## PC 18:0_9:0;CHO

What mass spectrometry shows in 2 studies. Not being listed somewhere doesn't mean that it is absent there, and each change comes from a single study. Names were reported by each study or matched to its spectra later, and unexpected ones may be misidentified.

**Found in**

- dried blood spots (Homo sapiens): 1 study
- liver (Mus musculus): 1 study
- brain (Mus musculus): 1 study